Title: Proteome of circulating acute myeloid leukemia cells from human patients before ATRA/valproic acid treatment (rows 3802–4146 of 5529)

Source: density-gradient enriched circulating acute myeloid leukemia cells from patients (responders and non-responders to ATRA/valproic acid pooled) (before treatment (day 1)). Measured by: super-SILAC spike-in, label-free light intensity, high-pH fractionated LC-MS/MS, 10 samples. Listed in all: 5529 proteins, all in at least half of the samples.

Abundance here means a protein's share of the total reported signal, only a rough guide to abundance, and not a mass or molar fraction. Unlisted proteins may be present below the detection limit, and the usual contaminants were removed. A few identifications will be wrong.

EGF-containing fibulin-like extracellular matrix protein 1 (EFEMP1) — 6.2 ppm
E3 ubiquitin-protein ligase HECTD1 (HECTD1) — 6.2 ppm
Probable E3 ubiquitin-protein ligase HECTD4 (HECTD4) — 6.2 ppm, detected in 8 of 10
Glutamine amidotransferase-like class 1 domain-containing protein 1 (GATD1) — 6.2 ppm, detected in 8 of 10
Epididymis-specific alpha-mannosidase (MAN2B2) — 6.2 ppm, detected in 9 of 10
BOS complex subunit TMEM147 (TMEM147) — 6.2 ppm
Histone-lysine N-methyltransferase SETDB1 (SETDB1) — 6.2 ppm
E3 ubiquitin-protein ligase Itchy homolog (ITCH) — 6.2 ppm
Basement membrane-specific heparan sulfate proteoglycan core protein (HSPG2) — 6.2 ppm, detected in 9 of 10
Ubiquinol-cytochrome c reductase complex assembly factor 1 (UQCC1) — 6.2 ppm, detected in 9 of 10
Synapse-associated protein 1 (SYAP1) — 6.2 ppm
Diphosphomevalonate decarboxylase (MVD) — 6.1 ppm
Torsin-1A-interacting protein 2 (TOR1AIP2) — 6.1 ppm
Translation initiation factor eIF2B subunit beta (EIF2B2) — 6.1 ppm
Double-stranded RNA-binding protein Staufen homolog 2 (STAU2) — 6.1 ppm
Transmembrane 9 superfamily member 1 (TM9SF1) — 6.1 ppm, detected in 9 of 10
Intercellular adhesion molecule 1 (ICAM1) — 6.1 ppm, detected in 9 of 10
Charged multivesicular body protein 6 (CHMP6) — 6.1 ppm, detected in 8 of 10
NudC domain-containing protein 2 (NUDCD2) — 6.1 ppm
Methylated-DNA--protein-cysteine methyltransferase (MGMT) — 6.1 ppm, detected in 9 of 10
Putative GTP-binding protein 6 (GTPBP6) — 6.1 ppm, detected in 9 of 10
Origin recognition complex subunit 2 (ORC2) — 6.1 ppm
Vacuolar-sorting protein SNF8 (SNF8) — 6.1 ppm
m-AAA protease-interacting protein 1, mitochondrial (MAIP1) — 6.1 ppm, detected in 9 of 10
Histone H1.3 (H1-3) — 6.1 ppm, detected in 9 of 10
Retinoic acid receptor RXR-alpha (RXRA) — 6.1 ppm
Complex III assembly factor LYRM7 (LYRM7) — 6.1 ppm
DNA polymerase delta subunit 3 (POLD3) — 6.1 ppm
Equilibrative nucleoside transporter 1 (SLC29A1) — 6.1 ppm
Ubiquilin-2 (UBQLN2) — 6.1 ppm
Transmembrane protein 201 (TMEM201) — 6.1 ppm
Phosphorylase b kinase regulatory subunit beta (PHKB) — 6.1 ppm, detected in 8 of 10
Cytochrome c oxidase assembly factor 6 homolog (COA6) — 6.1 ppm
Elongator complex protein 3 (ELP3) — 6.1 ppm
Torsin-1B (TOR1B) — 6 ppm
GDP-mannose 4,6 dehydratase (GMDS) — 6 ppm, detected in 9 of 10
von Willebrand factor A domain-containing protein 8 (VWA8) — 6 ppm
Large neutral amino acids transporter small subunit 1 (SLC7A5) — 6 ppm
Monoglyceride lipase (MGLL) — 6 ppm, detected in 6 of 10
EMILIN-2 (EMILIN2) — 6 ppm, detected in 8 of 10
Endosomal/lysosomal proton channel TMEM175 (TMEM175) — 6 ppm
Serine/threonine-protein kinase A-Raf (ARAF) — 6 ppm
EH domain-containing protein 3 (EHD3) — 6 ppm, detected in 8 of 10
tRNA (34-2'-O)-methyltransferase regulator WDR6 (WDR6) — 6 ppm
Vacuolar ATPase assembly protein VMA12 (VMA12) — 6 ppm
Myristoylated alanine-rich C-kinase substrate (MARCKS) — 6 ppm, detected in 8 of 10
Protein SAAL1 (SAAL1) — 6 ppm
Oxidized purine nucleoside triphosphate hydrolase (NUDT1) — 6 ppm
Selenide, water dikinase 2 (SEPHS2) — 6 ppm
MAP kinase-activated protein kinase 2 (MAPKAPK2) — 6 ppm
Ubiquitin-conjugating enzyme E2 D1 (UBE2D1/UBE2D4) — 6 ppm
SH2/SH3 adapter protein NCK1 (NCK1) — 5.9 ppm
Uncharacterized protein C11orf98 (C11orf98) — 5.9 ppm
Replication termination factor 2 (RTF2) — 5.9 ppm
Lysophospholipid acyltransferase LPCAT4 (LPCAT4) — 5.9 ppm
Surfeit locus protein 1 (SURF1) — 5.9 ppm
NADH-ubiquinone oxidoreductase chain 4 (MT-ND4) — 5.9 ppm
DNA-directed RNA polymerases I, II, and III subunit RPABC4 (POLR2K) — 5.9 ppm
CCAAT/enhancer-binding protein alpha (CEBPA) — 5.9 ppm
E3 ubiquitin-protein ligase TRIM65 (TRIM65) — 5.9 ppm
Tubulin-specific chaperone D (TBCD) — 5.9 ppm
Astrocytic phosphoprotein PEA-15 (PEA15) — 5.9 ppm, detected in 9 of 10
Vesicle transport protein SEC20 (BNIP1) — 5.9 ppm
Leucine-rich repeat serine/threonine-protein kinase 2 (LRRK2) — 5.9 ppm, detected in 6 of 10
Golgin subfamily A member 7 (GOLGA7) — 5.9 ppm
Large ribosomal subunit protein mL63 (MRPL57) — 5.9 ppm
DNA polymerase subunit gamma-1 (POLG) — 5.9 ppm
Reticulocalbin-3 (RCN3) — 5.9 ppm
Zinc finger CCHC domain-containing protein 17 (ZCCHC17) — 5.9 ppm, detected in 8 of 10
Adenosine 5'-monophosphoramidase HINT3 (HINT3) — 5.9 ppm
Exocyst complex component 7 (EXOC7) — 5.8 ppm
Intersectin-2 (ITSN2) — 5.8 ppm
Plasma alpha-L-fucosidase (FUCA2) — 5.8 ppm
2-iminobutanoate/2-iminopropanoate deaminase (RIDA) — 5.8 ppm
Enoyl-[acyl-carrier-protein] reductase, mitochondrial (MECR) — 5.8 ppm
Zinc transporter ZIP11 (SLC39A11) — 5.8 ppm, detected in 9 of 10
Outer kinetochore KNL1 complex subunit ZWINT (ZWINT) — 5.8 ppm, detected in 8 of 10
GATOR1 complex protein DEPDC5 (DEPDC5) — 5.8 ppm, detected in 7 of 10
Exocyst complex component 6 (EXOC6) — 5.8 ppm
Ribosome quality control complex subunit TCF25 (TCF25) — 5.8 ppm, detected in 9 of 10
Peptidyl-prolyl cis-trans isomerase-like 3 (PPIL3) — 5.8 ppm
HLA class II histocompatibility antigen, DM beta chain (HLA-DMB) — 5.8 ppm, detected in 6 of 10
E3 ubiquitin-protein ligase TRIM58 (TRIM58) — 5.8 ppm, detected in 7 of 10
Protein C-mannosyl-transferase DPY19L1 (DPY19L1) — 5.7 ppm, detected in 8 of 10
Ubiquitin-conjugating enzyme E2 E1 (UBE2E1) — 5.7 ppm
Transforming growth factor-beta-induced protein ig-h3 (TGFBI) — 5.7 ppm, detected in 9 of 10
Secretory carrier-associated membrane protein 4 (SCAMP4) — 5.7 ppm
Glucocorticoid modulatory element-binding protein 2 (GMEB2) — 5.7 ppm
Charged multivesicular body protein 1a (CHMP1A) — 5.7 ppm
Ashwin (C2orf49) — 5.7 ppm
Neutral amino acid transporter A (SLC1A4) — 5.7 ppm
BAG family molecular chaperone regulator 5 (BAG5) — 5.7 ppm
SIN3-HDAC complex-associated factor (SINHCAF) — 5.7 ppm
UDP-N-acetylhexosamine pyrophosphorylase (UAP1) — 5.7 ppm
CD109 antigen (CD109) — 5.7 ppm
Endoribonuclease Dicer (DICER1) — 5.7 ppm
Ethanolamine-phosphate cytidylyltransferase (PCYT2) — 5.7 ppm
PDZ and LIM domain protein 2 (PDLIM2) — 5.7 ppm
Histone deacetylase complex subunit SAP130 (SAP130) — 5.7 ppm
Endonuclease III-like protein 1 (NTHL1) — 5.7 ppm
Dol-P-Man:Man(7)GlcNAc(2)-PP-Dol alpha-1,6-mannosyltransferase (ALG12) — 5.6 ppm
Lysine-specific demethylase 5A (KDM5A) — 5.6 ppm
Cyclin-T1 (CCNT1) — 5.6 ppm
Small VCP/p97-interacting protein (SVIP) — 5.6 ppm
Myotubularin-related protein 10 (MTMR10) — 5.6 ppm
Mitotic-spindle organizing protein 2B (MZT2B) — 5.6 ppm
Exportin-4 (XPO4) — 5.6 ppm, detected in 9 of 10
Dolichyldiphosphatase 1 (DOLPP1) — 5.6 ppm
Unconventional myosin-Ie (MYO1E) — 5.6 ppm
DNA-binding protein RFX5 (RFX5) — 5.6 ppm
Zinc finger protein 740 (ZNF740) — 5.6 ppm
MHC class II regulatory factor RFX1 (RFX1) — 5.6 ppm, detected in 9 of 10
A-kinase anchor protein 17A (AKAP17A) — 5.6 ppm
Ribonuclease P protein subunit p38 (RPP38) — 5.6 ppm
Pachytene checkpoint protein 2 homolog (TRIP13) — 5.6 ppm
STAM-binding protein (STAMBP) — 5.6 ppm
FAD-linked sulfhydryl oxidase ALR (GFER) — 5.6 ppm, detected in 9 of 10
Craniofacial development protein 1 (CFDP1) — 5.5 ppm, detected in 9 of 10
Nicotinate-nucleotide pyrophosphorylase [carboxylating] (QPRT) — 5.5 ppm, detected in 9 of 10
Thioredoxin-interacting protein (TXNIP) — 5.5 ppm
Proline-rich protein 12 (PRR12) — 5.5 ppm, detected in 9 of 10
LIM domain-containing protein 2 (LIMD2) — 5.5 ppm
Bis(5'-nucleosyl)-tetraphosphatase [asymmetrical] (NUDT2) — 5.5 ppm
DNA-directed RNA polymerase III subunit RPC2 (POLR3B) — 5.5 ppm, detected in 9 of 10
Zinc transporter SLC39A7 (SLC39A7) — 5.5 ppm, detected in 8 of 10
Protein ENL (MLLT1) — 5.5 ppm
Myc box-dependent-interacting protein 1 (BIN1) — 5.5 ppm, detected in 7 of 10
E3 ubiquitin-protein transferase RMND5A (RMND5A) — 5.5 ppm
TATA-box-binding protein (TBP) — 5.5 ppm
NTF2-related export protein 2 (NXT2) — 5.5 ppm, detected in 9 of 10
Small EDRK-rich factor 2 (SERF2) — 5.5 ppm, detected in 9 of 10
STARD3 N-terminal-like protein (STARD3NL) — 5.5 ppm
Golgi to ER traffic protein 4 homolog (GET4) — 5.4 ppm
FMR1-interacting protein NUFIP2 (NUFIP2) — 5.4 ppm
Target of rapamycin complex subunit LST8 (MLST8) — 5.4 ppm
Semaphorin-4A (SEMA4A) — 5.4 ppm, detected in 9 of 10
MARCKS-related protein (MARCKSL1) — 5.4 ppm
Piezo-type mechanosensitive ion channel component 1 (PIEZO1) — 5.4 ppm
Cytochrome b (MT-CYB) — 5.4 ppm, detected in 6 of 10
Bifunctional arginine demethylase and lysyl-hydroxylase JMJD6 (JMJD6) — 5.4 ppm
Major centromere autoantigen B (CENPB) — 5.4 ppm
Ceruloplasmin (CP) — 5.4 ppm, detected in 9 of 10
Interleukin-18 (IL18) — 5.4 ppm, detected in 9 of 10
Histone-lysine N-methyltransferase 2B (KMT2B) — 5.4 ppm
Transcription factor Sp3 (SP3) — 5.4 ppm, detected in 9 of 10
E3 ubiquitin-protein ligase TRIM56 (TRIM56) — 5.4 ppm
Vacuolar ATPase assembly integral membrane protein VMA21 (VMA21) — 5.4 ppm, detected in 7 of 10
BRISC and BRCA1-A complex member 1 (BABAM1) — 5.4 ppm, detected in 8 of 10
Protein spinster homolog 3 (SPNS3) — 5.4 ppm, detected in 7 of 10
Transmembrane protein 160 (TMEM160) — 5.4 ppm, detected in 9 of 10
Deubiquitinase OTUD6B (OTUD6B) — 5.4 ppm
Phosphatidate phosphatase LPIN1 (LPIN1) — 5.4 ppm, detected in 9 of 10
B-cell CLL/lymphoma 7 protein family member B (BCL7B) — 5.4 ppm
Small ribosomal subunit protein mS25 (MRPS25) — 5.4 ppm, detected in 9 of 10
Probable helicase senataxin (SETX) — 5.4 ppm, detected in 9 of 10
Sec1 family domain-containing protein 2 (SCFD2) — 5.3 ppm
Dual specificity tyrosine-phosphorylation-regulated kinase 1A (DYRK1A) — 5.3 ppm, detected in 9 of 10
Transmembrane and ubiquitin-like domain-containing protein 1 (TMUB1) — 5.3 ppm
Serine/threonine-protein kinase 24 (STK24) — 5.3 ppm
Vesicle transport protein USE1 (USE1) — 5.3 ppm, detected in 9 of 10
Serine/threonine-protein phosphatase 2A 56 kDa regulatory subunit alpha isoform (PPP2R5A) — 5.3 ppm
Sterol O-acyltransferase 1 (SOAT1) — 5.3 ppm
Spermatogenesis-defective protein 39 homolog (VIPAS39) — 5.3 ppm, detected in 9 of 10
Multiple myeloma tumor-associated protein 2 (MMTAG2) — 5.3 ppm
Vacuolar protein sorting-associated protein 53 homolog (VPS53) — 5.3 ppm, detected in 8 of 10
Serine/threonine-protein kinase D2 (PRKD2) — 5.3 ppm, detected in 9 of 10
Sialin (SLC17A5) — 5.3 ppm
Regulator of nonsense transcripts 3B (UPF3B) — 5.3 ppm
ER lumen protein-retaining receptor 1 (KDELR1) — 5.3 ppm, detected in 8 of 10
Nucleolar protein 8 (NOL8) — 5.3 ppm, detected in 7 of 10
Bis(5'-adenosyl)-triphosphatase ENPP4 (ENPP4) — 5.3 ppm, detected in 8 of 10
Granzyme A (GZMA) — 5.3 ppm, detected in 6 of 10
Motile sperm domain-containing protein 2 (MOSPD2) — 5.3 ppm, detected in 8 of 10
Corrinoid adenosyltransferase MMAB (MMAB) — 5.3 ppm, detected in 9 of 10
Serine protease FAM111A (FAM111A) — 5.3 ppm
Single Ig IL-1-related receptor (SIGIRR) — 5.3 ppm, detected in 7 of 10
MIF4G domain-containing protein (MIF4GD) — 5.3 ppm, detected in 9 of 10
ERI1 exoribonuclease 3 (ERI3) — 5.3 ppm
Phosphatidylinositol-3,5-bisphosphate 3-phosphatase MTMR14 (MTMR14) — 5.3 ppm, detected in 9 of 10
High affinity cationic amino acid transporter 1 (SLC7A1) — 5.2 ppm
Mitochondrial ornithine transporter 1 (SLC25A15) — 5.2 ppm
Protein PRRC2B (PRRC2B) — 5.2 ppm, detected in 8 of 10
Zinc finger MYND domain-containing protein 11 (ZMYND11) — 5.2 ppm, detected in 9 of 10
Beta-1,4-galactosyltransferase 1 (B4GALT1) — 5.2 ppm, detected in 9 of 10
T-cell surface glycoprotein CD4 (CD4) — 5.2 ppm, detected in 9 of 10
G patch domain-containing protein 8 (GPATCH8) — 5.2 ppm
BLOC-2 complex member HPS6 (HPS6) — 5.2 ppm
DNA dC->dU-editing enzyme APOBEC-3B (APOBEC3B) — 5.2 ppm, detected in 9 of 10
Trafficking protein particle complex subunit 6B (TRAPPC6B) — 5.2 ppm
Tyrosine-protein kinase Fyn (FYN) — 5.2 ppm, detected in 8 of 10
Nonsense-mediated mRNA decay factor SMG8 (SMG8) — 5.2 ppm
Asparagine synthetase [glutamine-hydrolyzing] (ASNS) — 5.2 ppm
1-acyl-sn-glycerol-3-phosphate acyltransferase gamma (AGPAT3) — 5.2 ppm, detected in 9 of 10
Mediator of RNA polymerase II transcription subunit 7 (MED7) — 5.2 ppm, detected in 7 of 10
rRNA-processing protein UTP23 homolog (UTP23) — 5.2 ppm, detected in 9 of 10
Ribosome production factor 1 (RPF1) — 5.2 ppm, detected in 9 of 10
Schlafen family member 11 (SLFN11) — 5.2 ppm
Chromatin-remodeling ATPase INO80 (INO80) — 5.2 ppm
Sideroflexin-2 (SFXN2) — 5.1 ppm, detected in 8 of 10
COP9 signalosome complex subunit 7a (COPS7A) — 5.1 ppm, detected in 9 of 10
WD repeat-containing protein 48 (WDR48) — 5.1 ppm, detected in 9 of 10
Mediator of RNA polymerase II transcription subunit 16 (MED16) — 5.1 ppm, detected in 9 of 10
Tyrosine-protein phosphatase non-receptor type 2 (PTPN2) — 5.1 ppm
Splicing factor YJU2 (YJU2) — 5.1 ppm
Histone-lysine N-methyltransferase NSD2 (NSD2) — 5.1 ppm, detected in 9 of 10
tRNA (guanine(26)-N(2))-dimethyltransferase (TRMT1) — 5.1 ppm
Dynein axonemal assembly factor 10 (DNAAF10) — 5.1 ppm
Monocarboxylate transporter 1 (SLC16A1) — 5.1 ppm
NFU1 iron-sulfur cluster scaffold homolog, mitochondrial (NFU1) — 5.1 ppm, detected in 9 of 10
Phosphorylase b kinase gamma catalytic chain, liver/testis isoform (PHKG2) — 5.1 ppm
Neural cell adhesion molecule 1 (NCAM1) — 5.1 ppm, detected in 9 of 10
Ras association domain-containing protein 2 (RASSF2) — 5.1 ppm
Ataxin-2 (ATXN2) — 5.1 ppm
Sialidase-1 (NEU1) — 5.1 ppm, detected in 9 of 10
Nurim (NRM) — 5.1 ppm
GA-binding protein subunit beta-1 (GABPB1) — 5.1 ppm, detected in 8 of 10
Chromodomain-helicase-DNA-binding protein 3 (CHD3) — 5 ppm, detected in 9 of 10
RNA-binding protein Musashi homolog 2 (MSI2) — 5 ppm, detected in 5 of 10
Ubiquitin conjugation factor E4 B (UBE4B) — 5 ppm, detected in 9 of 10
Large ribosomal subunit protein mL53 (MRPL53) — 5 ppm
Transforming growth factor-beta receptor-associated protein 1 (TGFBRAP1) — 5 ppm, detected in 9 of 10
Protein CUSTOS (CUSTOS) — 5 ppm
DNA-directed RNA polymerase II subunit RPB11-a (POLR2J/POLR2J3/POLR2J2) — 5 ppm, detected in 9 of 10
Dipeptidyl peptidase 9 (DPP9) — 5 ppm
Coiled-coil domain-containing protein 88B (CCDC88B) — 5 ppm, detected in 8 of 10
DNA/RNA-binding protein KIN17 (KIN) — 5 ppm
Zinc finger protein ZPR1 (ZPR1) — 5 ppm
Mediator of RNA polymerase II transcription subunit 6 (MED6) — 5 ppm
Transient receptor potential cation channel subfamily V member 2 (TRPV2) — 5 ppm, detected in 9 of 10
Glycosaminoglycan xylosylkinase (FAM20B) — 5 ppm
Metalloproteinase inhibitor 1 (TIMP1) — 5 ppm, detected in 9 of 10
Mediator of RNA polymerase II transcription subunit 31 (MED31) — 5 ppm, detected in 8 of 10
Vacuolar protein sorting-associated protein 52 homolog (VPS52) — 5 ppm
Myeloid differentiation primary response protein MyD88 (MYD88) — 5 ppm
Zinc finger protein 687 (ZNF687) — 5 ppm
Chromodomain-helicase-DNA-binding protein 8 (CHD8) — 5 ppm
Myotubularin-related protein 12 (MTMR12) — 5 ppm
UDP-N-acetylhexosamine pyrophosphorylase-like protein 1 (UAP1L1) — 5 ppm
Sarcosine dehydrogenase, mitochondrial (SARDH) — 5 ppm, detected in 6 of 10
Helicase MOV-10 (MOV10) — 5 ppm
Transcription initiation factor TFIID subunit 4 (TAF4) — 4.9 ppm
Deubiquitinating protein VCPIP1 (VCPIP1) — 4.9 ppm
Armadillo-like helical domain-containing protein 3 (ARMH3) — 4.9 ppm, detected in 9 of 10
Ubiquitin carboxyl-terminal hydrolase 4 (USP4) — 4.9 ppm
Breast cancer metastasis-suppressor 1 (BRMS1) — 4.9 ppm, detected in 8 of 10
General transcription factor IIH subunit 1 (GTF2H1) — 4.9 ppm, detected in 9 of 10
Ubiquitin-like domain-containing CTD phosphatase 1 (UBLCP1) — 4.9 ppm
Probable ATP-dependent RNA helicase DDX60 (DDX60) — 4.9 ppm
Phospholysine phosphohistidine inorganic pyrophosphate phosphatase (LHPP) — 4.9 ppm, detected in 9 of 10
HEAT repeat-containing protein 3 (HEATR3) — 4.9 ppm, detected in 9 of 10
ADP-ribosylation factor-binding protein GGA1 (GGA1) — 4.9 ppm
Fatty acyl-CoA reductase 1 (FAR1) — 4.9 ppm, detected in 9 of 10
Synaptojanin-2-binding protein (SYNJ2BP) — 4.9 ppm, detected in 9 of 10
Beta/gamma crystallin domain-containing protein 1 (CRYBG1) — 4.9 ppm, detected in 9 of 10
Male-specific lethal 1 homolog (MSL1) — 4.9 ppm, detected in 9 of 10
Nucleolar MIF4G domain-containing protein 1 (NOM1) — 4.9 ppm
Large ribosomal subunit protein bL34m (MRPL34) — 4.9 ppm
Apolipoprotein C-II (APOC2) — 4.9 ppm
Ribosomal protein S6 kinase beta-1 (RPS6KB1) — 4.8 ppm, detected in 7 of 10
Queuine tRNA-ribosyltransferase accessory subunit 2 (QTRT2) — 4.8 ppm, detected in 9 of 10
Pro-thyrotropin-releasing hormone (TRH) — 4.8 ppm, detected in 7 of 10
Eukaryotic translation initiation factor 4 gamma 3 (EIF4G3) — 4.8 ppm
DNA polymerase alpha catalytic subunit (POLA1) — 4.8 ppm
ADP-ribosylation factor-like protein 3 (ARL3) — 4.8 ppm
Plasminogen activator inhibitor 2 (SERPINB2) — 4.8 ppm, detected in 8 of 10
Large ribosomal subunit protein mL52 (MRPL52) — 4.8 ppm, detected in 7 of 10
Proton-coupled zinc antiporter SLC30A5 (SLC30A5) — 4.8 ppm, detected in 9 of 10
Multimerin-1 (MMRN1) — 4.8 ppm, detected in 6 of 10
Non-structural maintenance of chromosomes element 4 homolog A (NSMCE4A) — 4.8 ppm, detected in 9 of 10
N-acetylgalactosamine kinase (GALK2) — 4.8 ppm, detected in 8 of 10
Mitogen-activated protein kinase 3 (MAPK3) — 4.8 ppm
Peroxisomal acyl-coenzyme A oxidase 3 (ACOX3) — 4.8 ppm, detected in 9 of 10
Transcription factor IIIB 90 kDa subunit (BRF1) — 4.8 ppm, detected in 8 of 10
Iduronate 2-sulfatase (IDS) — 4.8 ppm, detected in 8 of 10
SAGA-associated factor 29 (SGF29) — 4.8 ppm, detected in 9 of 10
Coiled-coil domain-containing protein 97 (CCDC97) — 4.8 ppm, detected in 9 of 10
Zinc finger protein 765 (ZNF765/ZNF761/ZNF888/…) — 4.8 ppm
A-kinase anchor protein 1, mitochondrial (AKAP1) — 4.8 ppm
Jupiter microtubule associated homolog 1 (JPT1) — 4.8 ppm, detected in 8 of 10
Cyclin-L1 (CCNL1) — 4.8 ppm
Mediator of RNA polymerase II transcription subunit 20 (MED20) — 4.7 ppm
Calpain-7 (CAPN7) — 4.7 ppm, detected in 8 of 10
Heat shock factor protein 1 (HSF1) — 4.7 ppm, detected in 9 of 10
Long-chain fatty acid transport protein 4 (SLC27A4) — 4.7 ppm, detected in 9 of 10
Tetratricopeptide repeat protein 38 (TTC38) — 4.7 ppm, detected in 8 of 10
Man(5)GlcNAc(2)-PP-dolichol translocation protein RFT1 (RFT1) — 4.7 ppm, detected in 8 of 10
Golgi SNAP receptor complex member 2 (GOSR2) — 4.7 ppm
Telomerase Cajal body protein 1 (WRAP53) — 4.7 ppm, detected in 9 of 10
Elongator complex protein 2 (ELP2) — 4.7 ppm
Rab GTPase-activating protein 1 (RABGAP1) — 4.7 ppm
Target of rapamycin complex 2 subunit MAPKAP1 (MAPKAP1) — 4.7 ppm, detected in 9 of 10
Histidine--tRNA ligase, mitochondrial (HARS2) — 4.7 ppm
Long-chain fatty acid transport protein 1 (SLC27A1) — 4.7 ppm
Carboxypeptidase M (CPM) — 4.7 ppm, detected in 9 of 10
Transmembrane protein 245 (TMEM245) — 4.7 ppm, detected in 9 of 10
Ubiquitin-conjugating enzyme E2 Q1 (UBE2Q1) — 4.7 ppm, detected in 9 of 10
Cyclin-dependent kinase 5 (CDK5) — 4.7 ppm, detected in 9 of 10
DISP complex protein LRCH3 (LRCH3) — 4.7 ppm
Vacuolar protein sorting-associated protein 37B (VPS37B) — 4.7 ppm, detected in 9 of 10
Sperm-associated antigen 7 (SPAG7) — 4.7 ppm
Metalloproteinase inhibitor 2 (TIMP2) — 4.7 ppm, detected in 8 of 10
Heme oxygenase 1 (HMOX1) — 4.7 ppm, detected in 7 of 10
Sarcolemmal membrane-associated protein (SLMAP) — 4.6 ppm, detected in 9 of 10
Cathepsin W (CTSW) — 4.6 ppm, detected in 5 of 10
Protein POLR1D, isoform 2 (POLR1D) — 4.6 ppm, detected in 9 of 10
Activating signal cointegrator 1 complex subunit 1 (ASCC1) — 4.6 ppm, detected in 9 of 10
Protein cereblon (CRBN) — 4.6 ppm, detected in 6 of 10
Zinc finger CCHC domain-containing protein 3 (ZCCHC3) — 4.6 ppm, detected in 9 of 10
Small ribosomal subunit protein uS10m (MRPS10) — 4.6 ppm, detected in 9 of 10
Telomere length regulation protein TEL2 homolog (TELO2) — 4.6 ppm
Phosphatidylinositol 5-phosphate 4-kinase type-2 beta (PIP4K2B) — 4.6 ppm
Tyrosine-protein kinase JAK1 (JAK1) — 4.6 ppm
Actin-related protein 5 (ACTR5) — 4.6 ppm, detected in 9 of 10
Presenilin-1 (PSEN1) — 4.6 ppm, detected in 9 of 10
CLIP-associating protein 1 (CLASP1) — 4.6 ppm, detected in 9 of 10
Serine hydroxymethyltransferase, cytosolic (SHMT1) — 4.6 ppm, detected in 8 of 10
Caspase-7 (CASP7) — 4.6 ppm, detected in 6 of 10
Probable ATP-dependent RNA helicase DDX28 (DDX28) — 4.5 ppm, detected in 7 of 10
DNA-directed RNA polymerase, mitochondrial (POLRMT) — 4.5 ppm
Bromodomain-containing protein 9 (BRD9) — 4.5 ppm, detected in 8 of 10
Iron-sulfur cluster assembly 2 homolog, mitochondrial (ISCA2) — 4.5 ppm, detected in 9 of 10
Vesicle-trafficking protein SEC22a (SEC22A) — 4.5 ppm
Origin recognition complex subunit 5 (ORC5) — 4.5 ppm
Leucine-rich repeat-containing protein 41 (LRRC41) — 4.5 ppm
GTPase IMAP family member 7 (GIMAP7) — 4.5 ppm, detected in 5 of 10
Heparan-alpha-glucosaminide N-acetyltransferase (HGSNAT) — 4.5 ppm, detected in 8 of 10
Zinc finger CCCH-type antiviral protein 1-like (ZC3HAV1L) — 4.5 ppm
Transforming acidic coiled-coil-containing protein 1 (TACC1) — 4.5 ppm, detected in 9 of 10
5'-deoxynucleotidase HDDC2 (HDDC2) — 4.5 ppm
RNA-binding motif, single-stranded-interacting protein 1 (RBMS1) — 4.5 ppm
Torsin-2A (TOR2A) — 4.5 ppm
Alpha-aminoadipic semialdehyde dehydrogenase (ALDH7A1) — 4.5 ppm, detected in 5 of 10
Origin recognition complex subunit 4 (ORC4) — 4.5 ppm, detected in 9 of 10
Guanylate-binding protein 1 (GBP1) — 4.5 ppm, detected in 5 of 10
Ganglioside-induced differentiation-associated protein 1 (GDAP1) — 4.5 ppm
Mixed lineage kinase domain-like protein (MLKL) — 4.4 ppm, detected in 9 of 10
tRNA-dihydrouridine(47) synthase [NAD(P)(+)]-like (DUS3L) — 4.4 ppm
Protein SDA1 homolog (SDAD1) — 4.4 ppm
cAMP-dependent protein kinase catalytic subunit alpha (PRKACA) — 4.4 ppm
Solute carrier family 35 member E1 (SLC35E1) — 4.4 ppm
Palmitoyltransferase ZDHHC13 (ZDHHC13) — 4.4 ppm, detected in 8 of 10
Tensin-3 (TNS3) — 4.4 ppm, detected in 9 of 10
WD repeat-containing protein 55 (WDR55) — 4.4 ppm, detected in 9 of 10
Gamma-tubulin complex component 4 (TUBGCP4) — 4.4 ppm
Granzyme H (GZMH) — 4.4 ppm, detected in 6 of 10